**C15orf40, UPF0235 protein C15orf40, Homo sapiens**

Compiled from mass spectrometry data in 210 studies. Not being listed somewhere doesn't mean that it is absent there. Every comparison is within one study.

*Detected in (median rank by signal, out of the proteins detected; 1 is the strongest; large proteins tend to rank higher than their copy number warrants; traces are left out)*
- soleus muscle: rank 440 of 5800 (1 study)
- Flp-In 293 cells: rank 2300 of 7700 (1 study)
- Kasumi-1 cells: rank 1900 of 4500 (1 study)
- HEK293 Flp-In cells: rank 2700 of 8400 (1 study)
- dermal microvascular endothelial cells: rank 2400 of 6500 (1 study)
- colon organoids: rank 2600 of 6800 (1 study)
- microglia: rank 2700 of 7200 (1 study)
- MM.1S cells: rank 2700 of 6900 (4 studies, 1900 to 4500)
- neutrophils: rank 2100 of 3800 (2 studies, 1300 to 2900)
- SW1463 cells: rank 3500 of 8600 (1 study)
- EA.hy926 cells: rank 3400 of 7900 (2 studies, 2900 to 3800)
- MEG-01 cells: rank 3200 of 7300 (2 studies, 2200 to 4200)
- HMC3 cells: rank 3400 of 8100 (2 studies, 3200 to 3600)
- MCF7 cells: rank 3100 of 6600 (11 studies, middle half 2700 to 3500)
- hematopoietic stem cells: rank 2200 of 3500 (1 study)
- prostate cancer cells: rank 3900 of 9600 (1 study)
- Ishikawa cells: rank 3300 of 6800 (1 study)
- cholangiocytes: rank 3400 of 7500 (1 study)
- A549 cells (Homo sapiens with Simian adenovirus Y25 with Severe acute respiratory syndrome coronavirus 2): rank 3200 of 6400 (1 study)
- HEK293 cells: rank 3400 of 7100 (17 studies, middle half 2800 to 4000)
- A375 cells: rank 3500 of 7400 (6 studies, 560 to 5800)
- HEK293T cells: rank 3400 of 7100 (15 studies, middle half 2900 to 3900)
- mobilized peripheral blood CD34+ cells: rank 3700 of 8300 (1 study)
- imBMEP-A cells: rank 2400 of 3500 (1 study)
- MOLT-4 cells: rank 3200 of 6100 (1 study)
- peripheral blood leukemia cells: rank 3100 of 5500 (1 study)
- HUVEC: rank 3800 of 8500 (3 studies, 3700 to 4300)
- mammary epithelial and breast cancer cell lines: rank 2700 of 4300 (1 study)
- OCI-AML2 cells: rank 2800 of 4400 (1 study)
- SK-MEL-2 cells: rank 3400 of 6600 (1 study)
- K562 cells: rank 3600 of 6900 (10 studies, middle half 3400 to 4200)
- NCI-H2030 cells: rank 3400 of 6200 (1 study)
- T-REx-293 cells: rank 4100 of 8900 (1 study)
- HAP1 cells: rank 3800 of 7200 (6 studies, 2400 to 4600)
- kidney endothelial cells: rank 4100 of 8500 (1 study)
- liver endothelial cells: rank 4100 of 8400 (1 study)
- brain endothelial cells: rank 4100 of 8500 (1 study)
- HT-1080 cells: rank 3200 of 5000 (1 study)
- foreskin fibroblasts: rank 3800 of 7200 (1 study)
- A549-ACE2 cells (Homo sapiens with Severe acute respiratory syndrome coronavirus 2): rank 3600 of 6300 (1 study)
- AsPC-1 cells: rank 3700 of 6700 (1 study)
- Panc 10.05 cells: rank 3400 of 5500 (1 study)
- aortic endothelial cells: rank 4200 of 8600 (1 study)
- MelJuSo cells: rank 3800 of 6700 (1 study)
- Huh7 cells: rank 4400 of 9000 (4 studies, 4000 to 6600)
- U937 cells: rank 3000 of 4400 (1 study)
- A549 cells (Homo sapiens with Influenza A virus): rank 4300 of 8800 (2 studies, 3500 to 5100)
- RKO cells: rank 4000 of 7300 (3 studies, 3900 to 4200)
- leukemic stem/progenitor cells: rank 4100 of 7800 (1 study)
- embryonic stem cells: rank 4200 of 8100 (2 studies, 2400 to 5900)
- GAMG cells: rank 4000 of 7400 (1 study)
- A549 cells: rank 4100 of 7700 (10 studies, middle half 3700 to 4900)
- lymphoma cell lines: rank 4400 of 9100 (1 study)
- MAST109 cells: rank 4400 of 8700 (1 study)
- mammary xenograft tumor (Homo sapiens with Mus musculus): rank 4200 of 8100 (1 study)
- Jurkat cells: rank 3900 of 6800 (5 studies, 2200 to 5300)
- RC-K8 cells: rank 4200 of 7800 (1 study)
- A549-ACE2 cells: rank 3800 of 6300 (1 study)
- HT-29 cells: rank 4500 of 9100 (3 studies, 3700 to 5900)
- U2OS cells: rank 4200 of 7600 (7 studies, 3700 to 5200)
- LPS141 cells: rank 3900 of 6600 (1 study)
- T47D cells: rank 3300 of 4800 (1 study)
- MDA-MB-231 cells: rank 4000 of 7000 (6 studies, 2800 to 5900)
- SaOS-2 cells: rank 4000 of 7000 (1 study)
- cultured breast cell line: rank 4000 of 6900 (1 study)
- articular chondrocytes: rank 4100 of 7200 (1 study)
- DAOY cells: rank 4100 of 7000 (1 study)
- melanoma cells: rank 4200 of 7400 (1 study)
- PANC-1 cells: rank 4500 of 8200 (2 studies, 4200 to 4800)
- A549-hACE2 cells: rank 4100 of 6700 (1 study)
- JJN-3 cells: rank 4600 of 8400 (1 study)
- AMO-1 cells: rank 3600 of 5300 (1 study)
- endothelial colony forming cells: rank 4600 of 8300 (1 study)
- HaCaT cells (Homo sapiens with Human alphaherpesvirus 1): rank 3800 of 5800 (1 study)
- AML cells: rank 3800 of 5700 (1 study)
- QBI-293 cells: rank 4200 of 7000 (1 study)
- NCI-H929 cells: rank 4700 of 8500 (1 study)
- Calu-3 cells (Homo sapiens with Severe acute respiratory syndrome coronavirus 2): rank 4400 of 7500 (2 studies, 4200 to 4600)
- A549-hACE2 cells (Homo sapiens with Severe acute respiratory syndrome coronavirus 2): rank 4200 of 6700 (1 study)
- GP2d cells: rank 4200 of 6700 (1 study)
- lung endothelial cells: rank 4700 of 8500 (1 study)
- A549 cells (Homo sapiens with Severe acute respiratory syndrome coronavirus 2): rank 4000 of 6000 (2 studies, 2900 to 5000)
- induced pluripotent stem cells: rank 4600 of 7900 (4 studies, 2400 to 6200)
- cancer cell lines: rank 4200 of 6600 (1 study)
- choroid plexus organoids: rank 4100 of 6300 (1 study)
- SKOV3-IP1 cells: rank 4100 of 6300 (1 study)
- Mast97 cells: rank 4900 of 8700 (1 study)
- dermal fibroblasts: rank 4200 of 6400 (3 studies, 3900 to 5300)
- MCF7 and T47D cells: rank 4500 of 7400 (1 study)
- cardiac endothelial cells: rank 4800 of 8400 (1 study)
- A2780 cells: rank 4600 of 7600 (2 studies, 4400 to 4700)
- OCI-Ly1 cells: rank 4700 of 7900 (1 study)
- hTERT RPE-1 cells: rank 4600 of 7800 (2 studies, 4600 to 4700)
- intestinal organoid monolayers (Homo sapiens with microbial community): rank 4200 of 6300 (1 study)
- blood outgrowth endothelial cells: rank 4800 of 8300 (1 study)
- SW620 cells: rank 4500 of 7200 (2 studies, 4100 to 5000)
- WM239A cells: rank 4500 of 7200 (1 study)
- Huh7 cells (Homo sapiens with MERS coronavirus): rank 4500 of 6900 (1 study)
- Ramos cells: rank 4500 of 6800 (1 study)
- SW480 cells: rank 5000 of 8500 (3 studies, 3700 to 6300)
- SUM159PT cells: rank 4700 of 7200 (1 study)
- cancer-associated fibroblasts: rank 4400 of 6400 (1 study)
- OPM-2 cells: rank 5000 of 8100 (1 study)
- embryoid bodies: rank 4700 of 7200 (1 study)
- cervical squamous cell carcinoma cells: rank 4400 of 6300 (1 study)
- HepG2 cells: rank 4900 of 7700 (3 studies, 4400 to 5500)
- cerebral organoids: rank 4600 of 6800 (3 studies, 3100 to 4700)
- CD34+ hematopoietic stem/progenitor cells: rank 4700 of 7000 (1 study)
- CD4+ T cells: rank 4900 of 7700 (2 studies)
- MD55A3 cells: rank 4900 of 7700 (1 study)
- SNU-C5 cells: rank 5000 of 8000 (1 study)
- SNU-C5 cells (Homo sapiens with Escherichia coli): rank 5400 of 9100 (1 study)
- iPSC-derived astrocytes (Homo sapiens with JC polyomavirus): rank 4900 of 7600 (1 study)
- KCNR cells: rank 5300 of 8700 (1 study)
- SK-MEL-28 cells: rank 5900 of 11000 (1 study)
- lung: rank 5800 of 9800 (2 studies, 5300 to 6300)
- HMy2.C1R cells: rank 5200 of 7700 (1 study)
- gastric cancer cell lines: rank 5100 of 7500 (1 study)
- LS180 cells: rank 6200 of 11000 (1 study)
- 1BR3-hTERT cells: rank 5100 of 7400 (1 study)
- HCT116 cells: rank 5600 of 8500 (6 studies, 4700 to 7200)
- HFFF-TERT fibroblasts (Homo sapiens with Human betaherpesvirus 5): rank 5300 of 7800 (1 study)
- SH-SY5Y cells: rank 5900 of 9400 (3 studies, 5300 to 6400)
- HaCaT cells: rank 5700 of 8400 (3 studies, 3900 to 6100)
- 1321N1 cells: rank 6500 of 11000 (1 study)
- ovarian tumor: rank 5900 of 8900 (1 study)
- COR-L24 cells: rank 5800 of 8500 (1 study)
- MIA PaCa-2 cells: rank 5900 of 8600 (1 study)
- iPSC-derived macrophages: rank 6100 of 9100 (1 study)

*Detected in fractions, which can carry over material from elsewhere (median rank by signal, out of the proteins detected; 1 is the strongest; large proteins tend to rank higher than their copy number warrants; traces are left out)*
- UL3 cells, acid-soluble proteins: rank 100 of 340 (1 study)

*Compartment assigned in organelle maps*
- nucleus: U2OS cells, iNeurons

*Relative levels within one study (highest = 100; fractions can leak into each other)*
- haematopoietic and lymphoid cancer cell lines 100, autonomic ganglia cancer cell lines 75, large intestine cancer cell lines 48, thyroid cancer cells 46, down to biliary tract cancer cell lines 25
- HCC1569 cells 100, LCC2 cells 90, MCF7 cells 82, HCC70 cells 57, down to HCC1187 cells 27
- MCF7 cells 100, T47D cells 89, BT-20 cells 76, CAL-51 cells 75, down to HCC1143 cells 46
- SK-MEL-3 cells 100, G-361 cells 68, A375 cells 67, SH-4 cells 55, down to RPMI-7951 cells 39
- SK-N-AS cells 100, HEK293T cells 88, Jurkat cells 63, CAL-33 cells 45
- HuH-1 cells 100, Hep3B cells 66, PLC/PRF/5 cells 43, HLE cells 41, down to SNU-182 cells 10
- HuH-1 cells 100, Hep3B cells 66, PLC/PRF/5 cells 43, HLE cells 40, down to SNU-182 cells 10

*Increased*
- normal human dermal fibroblasts cultured in vitro; conversion into adipocyte-like cells vs non-converted fibroblasts: 2.2× (n=6)
- human HCC827 lung adenocarcinoma cells; gefitinib-resistant HCC827/GR vs parental HCC827: 1.6× (n=3)
- human HCT116 cells with auxin-inducible degron-tagged UPF1; auxin-induced UPF1 depletion (24 h) vs DMSO: 2.2× (n=4)
- CD34-positive hematopoietic stem cells from mobilized peripheral blood of healthy donors, expanded in vitro; 14 days on 3D PDMS scaffolds vs day 0: 1.7× (n=4)
- human imBMEP-A immortalized bone marrow erythroid progenitor cells; day 7 vs day 0 of differentiation: 2.2× (n=8)
- H9 human embryonic stem cells differentiating into induced neurons by NGN2 induction; day 2 vs day 0 of neuronal differentiation: 1.4× (n=2)
- human MCF-7 breast cancer cells; 3T3-L1A-derived extracellular vesicles (2 µg/ml, 48 h) vs untreated: 1.5× (n=9)
- human PaTu-8988T pancreatic cancer cells; 5 uM brequinar (24 h) vs DMSO: 1.4× (n=3)

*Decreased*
- human HCT-116 colon cancer cells; CB039 (24 h) vs DMSO: 3.1× (n=4)
- human HCT116 cells; indisulam (24 h) vs DMSO: 2.3× (n=6)
- human HEK293 cells; BI03058451 (1 µM, 24 h) vs DMSO: 1.5× (n=3)
- human HEK293 cells; CC-885 (1 µM, 24 h) vs DMSO: 1.5× (n=3)
- human HEK293T cells; chronic heat stress 39 °C for 4 days vs 37 °C, wild type: 1.6× (n=3)
- human HEK293T cells; chronic heat stress 39 °C for 4 days vs 37 °C, Hsp90α knockout: 1.5× (n=3)
- human HEK293T cells; MG132 vs DMSO in complete medium: 2.1× (n=4)
- human HEK293T cells; MLN4924 vs DMSO in complete medium: 1.7× (n=4)
- human HEK293T cells; MG132 vs DMSO in cysteine-free medium: 2.2× (n=4)
- human HT29 colorectal cancer cells; PHD2 and GSTP1 double knockout vs control: 1.8× (n=3)
- proliferative early-passage human IMR90 lung fibroblasts; hydrogen peroxide (2 h, lysed 24 h later) vs untreated: 1.7× (n=3)
- human Ff-I01 iPSCs differentiated into hepatocyte-like cells in 2D culture; day 7 of differentiation vs day 0 iPSCs: 1.7× (n=3)
- human Ff-I01 iPSCs differentiated into hepatocyte-like cells in 2D culture; day 9 of differentiation vs day 0 iPSCs: 2× (n=3)
- human Ff-I01 iPSCs differentiated into hepatocyte-like cells in 2D culture; day 11 of differentiation vs day 0 iPSCs: 2× (n=3)
- human MCF-7 breast cancer cells FACS-sorted from 3D spheroids; co-culture with neural progenitor cells vs spheroids alone: 2.8× (n=4)
- human MDA-MB-231 breast cancer cells; WEHI-092 (6 h) vs DMSO: 2.1× (n=5)
- human PSN1 pancreatic cancer cells; JNJ-64619178 plus indisulam (96 h) vs DMSO: 2.7× (n=8)
- human U251 glioblastoma cells under continuous temozolomide treatment; temozolomide for 3 days vs untreated: 1.6× (n=5)
- human U251 glioblastoma cells under continuous temozolomide treatment; temozolomide for 6 days vs untreated: 3.9× (n=5)
- human U251 glioblastoma cells under continuous temozolomide treatment; temozolomide for 10 days vs untreated: 1.7× (n=5)

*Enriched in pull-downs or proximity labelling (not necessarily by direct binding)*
- anti-FLAG pull-downs from human HEK293T cells; NUDT5-3xFlag pull-down vs untagged control pull-down: 7.6× (n=3, technical repeats)
- anti-FLAG pull-downs from human HEK293T cells; NUDT5 Y74F-3xFlag pull-down vs untagged control pull-down: 3.4× (n=3, technical repeats)

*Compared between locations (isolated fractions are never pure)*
- Homo sapiens; fibroblasts vs iPSCs: 1.5× higher (n=3)
- Homo sapiens; HepG2 cells vs PH5CH hepatocytes: 2.7× lower (n=3)
- Homo sapiens; HT-29 cells vs iPSCs: 2.8× higher (n=3)
- Homo sapiens; hiPS cells vs HEK293 cells, both carrying inducible KRAB-dCas9: 8.6× lower (n=3)